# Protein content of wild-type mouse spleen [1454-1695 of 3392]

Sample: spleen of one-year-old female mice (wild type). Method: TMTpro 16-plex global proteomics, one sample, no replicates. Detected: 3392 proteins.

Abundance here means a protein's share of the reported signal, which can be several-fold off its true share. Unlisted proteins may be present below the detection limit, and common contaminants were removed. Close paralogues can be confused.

| rank | symbol | protein name | amount (ppm) |
| --- | --- | --- | --- |
| 1454 | Tapbp | Tapasin | 83 |
| 1455 | Tgfb1i1 | Transforming growth factor beta-1-induced transcript 1 protein | 83 |
| 1456 | Sap18 | Histone deacetylase complex subunit SAP18 | 83 |
| 1457 | Sec13 | Protein SEC13 homolog | 83 |
| 1458 | Ube2k | Ubiquitin-conjugating enzyme E2 K | 83 |
| 1459 | Pcyt2 | Ethanolamine-phosphate cytidylyltransferase | 83 |
| 1460 | Uba5 | Ubiquitin-like modifier-activating enzyme 5 | 83 |
| 1461 | Stard5 | StAR-related lipid transfer protein 5 | 83 |
| 1462 | Nfu1 | NFU1 iron-sulfur cluster scaffold homolog, mitochondrial | 83 |
| 1463 | Sntb2 | Beta-2-syntrophin | 82 |
| 1464 | Fbln5 | Fibulin-5 | 82 |
| 1465 | Ncstn | Nicastrin | 82 |
| 1466 | Parvb | Beta-parvin | 82 |
| 1467 | Gp1ba | Platelet glycoprotein Ib alpha chain | 82 |
| 1468 | Rpl8 | Large ribosomal subunit protein uL2 | 82 |
| 1469 | Tom1 | Target of Myb1 membrane trafficking protein | 82 |
| 1470 | Fadd | FAS-associated death domain protein | 81 |
| 1471 | Dock7 | Dedicator of cytokinesis protein 7 | 81 |
| 1472 | Ubac1 | Ubiquitin-associated domain-containing protein 1 | 81 |
| 1473 | Ilkap | Integrin-linked kinase-associated serine/threonine phosphatase 2C | 81 |
| 1474 | Iah1 | Isoamyl acetate-hydrolyzing esterase 1 homolog | 81 |
| 1475 | Rpl13 | Large ribosomal subunit protein eL13 | 81 |
| 1476 | Dynll1 | Dynein light chain 1, cytoplasmic | 81 |
| 1477 | Pip4p1 | Type 1 phosphatidylinositol 4,5-bisphosphate 4-phosphatase | 80 |
| 1478 | Golga2 | Golgin subfamily A member 2 | 80 |
| 1479 | Wdr5 | WD repeat-containing protein 5 | 80 |
| 1480 | Cars1 | Cysteine--tRNA ligase, cytoplasmic | 80 |
| 1481 | Mpst | 3-mercaptopyruvate sulfurtransferase | 80 |
| 1482 | Rap1a | Ras-related protein Rap-1A | 80 |
| 1483 | Srprb | Signal recognition particle receptor subunit beta | 80 |
| 1484 | Bsdc1 | BSD domain-containing protein 1 | 80 |
| 1485 | Cpq | Carboxypeptidase Q | 79 |
| 1486 | Emc1 | ER membrane protein complex subunit 1 | 79 |
| 1487 | Rprd1b | Regulation of nuclear pre-mRNA domain-containing protein 1B | 79 |
| 1488 | Acsl4 | Long-chain-fatty-acid--CoA ligase 4 | 79 |
| 1489 | Flot1 | Flotillin-1 | 79 |
| 1490 | Aprt | Adenine phosphoribosyltransferase | 79 |
| 1491 | Scrn3 | Secernin-3 | 79 |
| 1492 | Huwe1 | E3 ubiquitin-protein ligase HUWE1 | 79 |
| 1493 | Coq9 | Ubiquinone biosynthesis protein COQ9, mitochondrial | 78 |
| 1494 | Sgcd | Delta-sarcoglycan | 78 |
| 1495 | Rpia | Ribose-5-phosphate isomerase | 78 |
| 1496 | Colgalt1 | Procollagen galactosyltransferase 1 | 78 |
| 1497 | Hp | Haptoglobin | 78 |
| 1498 | Rab27b | Ras-related protein Rab-27B | 78 |
| 1499 | Arhgef7 | Rho guanine nucleotide exchange factor 7 | 78 |
| 1500 | Ubxn1 | UBX domain-containing protein 1 | 78 |
| 1501 | Nudt2 | Bis(5'-nucleosyl)-tetraphosphatase [asymmetrical] | 78 |
| 1502 | Hectd1 | E3 ubiquitin-protein ligase HECTD1 | 77 |
| 1503 | Eml2 | Echinoderm microtubule-associated protein-like 2 | 77 |
| 1504 | Rwdd1 | RWD domain-containing protein 1 | 77 |
| 1505 | Gmfg | Glia maturation factor gamma | 77 |
| 1506 | Xpo7 | Exportin-7 | 77 |
| 1507 | Sf3b6 | Splicing factor 3B subunit 6 | 77 |
| 1508 | Psmb5 | Proteasome subunit beta type-5 | 77 |
| 1509 | Rab32 | Ras-related protein Rab-32 | 77 |
| 1510 | Unc45a | Protein unc-45 homolog A | 76 |
| 1511 | C5 | Complement C5 | 76 |
| 1512 | Dazap1 | DAZ-associated protein 1 | 76 |
| 1513 | Mrps27 | Small ribosomal subunit protein mS27 | 76 |
| 1514 | Map2k6 | Dual specificity mitogen-activated protein kinase kinase 6 | 76 |
| 1515 | Pabpn1 | Polyadenylate-binding protein 2 | 76 |
| 1516 | Gaa | Lysosomal alpha-glucosidase | 76 |
| 1517 | Appl1 | DCC-interacting protein 13-alpha | 76 |
| 1518 | Snap29 | Synaptosomal-associated protein 29 | 75 |
| 1519 | Scly | Selenocysteine lyase | 75 |
| 1520 | Ppm1a | Protein phosphatase 1A | 75 |
| 1521 | Nsun2 | RNA cytosine C(5)-methyltransferase NSUN2 | 75 |
| 1522 | Pds5b | Sister chromatid cohesion protein PDS5 homolog B | 75 |
| 1523 | Son | Protein SON | 75 |
| 1524 | Clpp | ATP-dependent Clp protease proteolytic subunit, mitochondrial | 75 |
| 1525 | Grn | Progranulin | 75 |
| 1526 | Clint1 | Clathrin interactor 1 | 75 |
| 1527 | Niban2 | Protein Niban 2 | 75 |
| 1528 | Ppp1r9b | Neurabin-2 | 75 |
| 1529 | Micos13 | MICOS complex subunit MIC13 | 75 |
| 1530 | Aven | Cell death regulator Aven | 75 |
| 1531 | Parp3 | Protein mono-ADP-ribosyltransferase PARP3 | 75 |
| 1532 | Rps6ka1 | Ribosomal protein S6 kinase alpha-1 | 75 |
| 1533 | H1-1 | Histone H1.1 | 75 |
| 1534 | Ndufb7 | NADH dehydrogenase [ubiquinone] 1 beta subcomplex subunit 7 | 75 |
| 1535 | Tbc1d17 | TBC1 domain family member 17 | 74 |
| 1536 | Gpcpd1 | Glycerophosphocholine phosphodiesterase GPCPD1 | 74 |
| 1537 | Nrbp1 | Nuclear receptor-binding protein | 74 |
| 1538 | Stx12 | Syntaxin-12 | 74 |
| 1539 | Reep5 | Receptor expression-enhancing protein 5 | 74 |
| 1540 | Tbc1d15 | TBC1 domain family member 15 | 74 |
| 1541 | Alox12 | Polyunsaturated fatty acid lipoxygenase ALOX12 | 74 |
| 1542 | Gng2 | Guanine nucleotide-binding protein G(I)/G(S)/G(O) subunit gamma-2 | 74 |
| 1543 | Arhgap17 | Rho GTPase-activating protein 17 | 74 |
| 1544 | Atg4b | Cysteine protease ATG4B | 74 |
| 1545 | Gale | UDP-glucose 4-epimerase | 74 |
| 1546 | Nadk2 | NAD kinase 2, mitochondrial | 73 |
| 1547 | Srrm2 | Serine/arginine repetitive matrix protein 2 | 73 |
| 1548 | Mcm7 | DNA replication licensing factor MCM7 | 73 |
| 1549 | Vps45 | Vacuolar protein sorting-associated protein 45 | 73 |
| 1550 | Hspa2 | Heat shock-related 70 kDa protein 2 | 73 |
| 1551 | Plxnb2 | Plexin-B2 | 73 |
| 1552 | Trappc4 | Trafficking protein particle complex subunit 4 | 73 |
| 1553 | Snap23 | Synaptosomal-associated protein 23 | 73 |
| 1554 | Ndufb6 | NADH dehydrogenase [ubiquinone] 1 beta subcomplex subunit 6 | 73 |
| 1555 | Alox15 | Polyunsaturated fatty acid lipoxygenase ALOX15 | 73 |
| 1556 | Nudt21 | Cleavage and polyadenylation specificity factor subunit 5 | 73 |
| 1557 | Ptpn23 | Tyrosine-protein phosphatase non-receptor type 23 | 73 |
| 1558 | Brd4 | Bromodomain-containing protein 4 | 73 |
| 1559 | Cope | Coatomer subunit epsilon | 72 |
| 1560 | Lrrc47 | Leucine-rich repeat-containing protein 47 | 72 |
| 1561 | Kif2a | Kinesin-like protein KIF2A | 72 |
| 1562 | Ero1a | ERO1-like protein alpha | 72 |
| 1563 | Fnta | Protein farnesyltransferase/geranylgeranyltransferase type-1 subunit alpha | 72 |
| 1564 | Smchd1 | Structural maintenance of chromosomes flexible hinge domain-containing protein 1 | 72 |
| 1565 | Adprh | ADP-ribosylhydrolase ARH1 | 72 |
| 1566 | Chmp2a | Charged multivesicular body protein 2a | 72 |
| 1567 | Dcxr | L-xylulose reductase | 72 |
| 1568 | Sash3 | SAM and SH3 domain-containing protein 3 | 72 |
| 1569 | Eif5b | Eukaryotic translation initiation factor 5B | 72 |
| 1570 | Tbcd | Tubulin-specific chaperone D | 72 |
| 1571 | Pecam1 | Platelet endothelial cell adhesion molecule | 71 |
| 1572 | Cd5l | CD5 antigen-like | 71 |
| 1573 | Ddx21 | Nucleolar RNA helicase 2 | 71 |
| 1574 | Ufd1 | Ubiquitin recognition factor in ER-associated degradation protein 1 | 71 |
| 1575 | Rpl28 | Large ribosomal subunit protein eL28 | 71 |
| 1576 | Ddah2 | Putative hydrolase DDAH2 | 71 |
| 1577 | Ptk2 | Focal adhesion kinase 1 | 71 |
| 1578 | P01878 | Ig alpha chain C region | 71 |
| 1579 | Tmem33 | Transmembrane protein 33 | 71 |
| 1580 | Msh2 | DNA mismatch repair protein Msh2 | 71 |
| 1581 | Stxbp2 | Syntaxin-binding protein 2 | 71 |
| 1582 | Syne2 | Nesprin-2 | 71 |
| 1583 | Wdr37 | WD repeat-containing protein 37 | 70 |
| 1584 | Sccpdh | Saccharopine dehydrogenase-like oxidoreductase | 70 |
| 1585 | Entpd1 | Ectonucleoside triphosphate diphosphohydrolase 1 | 70 |
| 1586 | Ppic | Peptidyl-prolyl cis-trans isomerase C | 70 |
| 1587 | Nup160 | Nuclear pore complex protein Nup160 | 70 |
| 1588 | Pde5a | cGMP-specific 3',5'-cyclic phosphodiesterase | 70 |
| 1589 | Slc2a3 | Solute carrier family 2, facilitated glucose transporter member 3 | 70 |
| 1590 | Mthfs | 5-formyltetrahydrofolate cyclo-ligase | 70 |
| 1591 | Prex1 | Phosphatidylinositol 3,4,5-trisphosphate-dependent Rac exchanger 1 protein | 69 |
| 1592 | Cst3 | Cystatin-C | 69 |
| 1593 | Col6a6 | Collagen alpha-6(VI) chain | 69 |
| 1594 | Vps4b | Vacuolar protein sorting-associated protein 4B | 69 |
| 1595 | Itch | E3 ubiquitin-protein ligase Itchy | 69 |
| 1596 | Gnai3 | Guanine nucleotide-binding protein G(i) subunit alpha-3 | 69 |
| 1597 | Vtn | Vitronectin | 69 |
| 1598 | Ipo9 | Importin-9 | 69 |
| 1599 | Pfdn2 | Prefoldin subunit 2 | 69 |
| 1600 | Rpl35 | Large ribosomal subunit protein uL29 | 69 |
| 1601 | Stx5 | Syntaxin-5 | 69 |
| 1602 | Mboat7 | Membrane-bound acylglycerophosphatidylinositol O-acyltransferase MBOAT7 | 69 |
| 1603 | Adprs | ADP-ribosylhydrolase ARH3 | 69 |
| 1604 | Nckap1l | Nck-associated protein 1-like | 69 |
| 1605 | Arhgef2 | Rho guanine nucleotide exchange factor 2 | 69 |
| 1606 | Atg3 | Ubiquitin-like-conjugating enzyme ATG3 | 69 |
| 1607 | Agpat3 | 1-acyl-sn-glycerol-3-phosphate acyltransferase gamma | 69 |
| 1608 | Nfs1 | Cysteine desulfurase | 68 |
| 1609 | Nop58 | Nucleolar protein 58 | 68 |
| 1610 | Plcg1 | 1-phosphatidylinositol 4,5-bisphosphate phosphodiesterase gamma-1 | 68 |
| 1611 | Actl6a | Actin-like protein 6A | 68 |
| 1612 | Prkca | Protein kinase C alpha type | 68 |
| 1613 | P33monox | Putative monooxygenase p33MONOX | 68 |
| 1614 | Prp4k | Serine/threonine-protein kinase PRP4 homolog | 68 |
| 1615 | Armt1 | Damage-control phosphatase ARMT1 | 67 |
| 1616 | Hmox2 | Heme oxygenase 2 | 67 |
| 1617 | Aacs | Acetoacetyl-CoA synthetase | 67 |
| 1618 | Zc3hav1 | Zinc finger CCCH-type antiviral protein 1 | 67 |
| 1619 | Fbln1 | Fibulin-1 | 67 |
| 1620 | Trim25 | E3 ubiquitin/ISG15 ligase TRIM25 | 67 |
| 1621 | Drg2 | Developmentally-regulated GTP-binding protein 2 | 67 |
| 1622 | Msi2 | RNA-binding protein Musashi homolog 2 | 67 |
| 1623 | Plcd1 | 1-phosphatidylinositol 4,5-bisphosphate phosphodiesterase delta-1 | 67 |
| 1624 | Ap3m1 | AP-3 complex subunit mu-1 | 67 |
| 1625 | Cox6a1 | Cytochrome c oxidase subunit 6A1, mitochondrial | 67 |
| 1626 | Mxra7 | Matrix-remodeling-associated protein 7 | 67 |
| 1627 | Treml1 | Trem-like transcript 1 protein | 66 |
| 1628 | Limd1 | LIM domain-containing protein 1 | 66 |
| 1629 | Birc6 | Dual E2 ubiquitin-conjugating enzyme/E3 ubiquitin-protein ligase BIRC6 | 66 |
| 1630 | Snw1 | SNW domain-containing protein 1 | 66 |
| 1631 | Sun2 | SUN domain-containing protein 2 | 66 |
| 1632 | Cdh2 | Cadherin-2 | 66 |
| 1633 | Ube2d3 | Ubiquitin-conjugating enzyme E2 D3 | 66 |
| 1634 | Nucb2 | Nucleobindin-2 | 66 |
| 1635 | Col4a1 | Collagen alpha-1(IV) chain | 66 |
| 1636 | Rnmt | mRNA cap guanine-N(7) methyltransferase | 66 |
| 1637 | Lsm2 | U6 snRNA-associated Sm-like protein LSm2 | 66 |
| 1638 | Wdr12 | Ribosome biogenesis protein WDR12 | 66 |
| 1639 | Ptprj | Receptor-type tyrosine-protein phosphatase eta | 66 |
| 1640 | Ptrh2 | Peptidyl-tRNA hydrolase 2, mitochondrial | 66 |
| 1641 | Ptpn1 | Tyrosine-protein phosphatase non-receptor type 1 | 65 |
| 1642 | Cops8 | COP9 signalosome complex subunit 8 | 65 |
| 1643 | Q8C3W1 | Uncharacterized protein C1orf198 homolog | 65 |
| 1644 | Hmgn5 | High mobility group nucleosome-binding domain-containing protein 5 | 65 |
| 1645 | Mtx1 | Metaxin-1 | 65 |
| 1646 | Map2k4 | Dual specificity mitogen-activated protein kinase kinase 4 | 65 |
| 1647 | Ermp1 | Endoplasmic reticulum metallopeptidase 1 | 65 |
| 1648 | P01631 | Ig kappa chain V-II region 26-10 | 65 |
| 1649 | Gmppa | Mannose-1-phosphate guanylyltransferase regulatory subunit alpha | 65 |
| 1650 | Ddrgk1 | DDRGK domain-containing protein 1 | 65 |
| 1651 | Tmx1 | Thioredoxin-related transmembrane protein 1 | 65 |
| 1652 | Mcu | Calcium uniporter protein, mitochondrial | 65 |
| 1653 | Ada | Adenosine deaminase | 64 |
| 1654 | Dnajc11 | DnaJ homolog subfamily C member 11 | 64 |
| 1655 | Mob4 | MOB-like protein phocein | 64 |
| 1656 | Fgf1 | Fibroblast growth factor 1 | 64 |
| 1657 | Snx18 | Sorting nexin-18 | 64 |
| 1658 | Ptgr3 | Prostaglandin reductase-3 | 64 |
| 1659 | Ppm1f | Protein phosphatase 1F | 64 |
| 1660 | Tollip | Toll-interacting protein | 64 |
| 1661 | Tfeb | Transcription factor EB | 64 |
| 1662 | Septin11 | Septin-11 | 64 |
| 1663 | Nup133 | Nuclear pore complex protein Nup133 | 64 |
| 1664 | Hdac2 | Histone deacetylase 2 | 64 |
| 1665 | Rabgap1 | Rab GTPase-activating protein 1 | 64 |
| 1666 | Wdr44 | WD repeat-containing protein 44 | 64 |
| 1667 | Prpf6 | Pre-mRNA-processing factor 6 | 63 |
| 1668 | Atrx | Transcriptional regulator ATRX | 63 |
| 1669 | Iscu | Iron-sulfur cluster assembly enzyme ISCU | 63 |
| 1670 | Psmg1 | Proteasome assembly chaperone 1 | 63 |
| 1671 | Pnkp | Bifunctional polynucleotide phosphatase/kinase | 63 |
| 1672 | Epn1 | Epsin-1 | 63 |
| 1673 | Fam98b | Protein FAM98B | 63 |
| 1674 | Sart3 | Spliceosome associated factor 3, U4/U6 recycling protein | 63 |
| 1675 | Mecp2 | Methyl-CpG-binding protein 2 | 63 |
| 1676 | Ptges2 | Prostaglandin E synthase 2 | 63 |
| 1677 | Scamp1 | Secretory carrier-associated membrane protein 1 | 63 |
| 1678 | Trmt1l | tRNA (guanine(27)-N(2))-dimethyltransferase | 63 |
| 1679 | Lgals3bp | Galectin-3-binding protein | 63 |
| 1680 | Dst | Dystonin | 62 |
| 1681 | Rcc1 | Regulator of chromosome condensation | 62 |
| 1682 | Carhsp1 | Calcium-regulated heat stable protein 1 | 62 |
| 1683 | Nck2 | Cytoplasmic protein NCK2 | 62 |
| 1684 | Fundc2 | FUN14 domain-containing protein 2 | 62 |
| 1685 | Arglu1 | Arginine and glutamate-rich protein 1 | 62 |
| 1686 | Lig1 | DNA ligase 1 | 62 |
| 1687 | Rufy1 | RUN and FYVE domain-containing protein 1 | 62 |
| 1688 | Hgs | Hepatocyte growth factor-regulated tyrosine kinase substrate | 62 |
| 1689 | Gng5 | Guanine nucleotide-binding protein G(I)/G(S)/G(O) subunit gamma-5 | 62 |
| 1690 | Cpsf7 | Cleavage and polyadenylation specificity factor subunit 7 | 62 |
| 1691 | Nup214 | Nuclear pore complex protein Nup214 | 61 |
| 1692 | Atad1 | Outer mitochondrial transmembrane helix translocase | 61 |
| 1693 | Nudt16 | U8 snoRNA-decapping enzyme | 61 |
| 1694 | Faah | Fatty-acid amide hydrolase 1 | 61 |
| 1695 | Rnaset2a | Ribonuclease T2-A | 61 |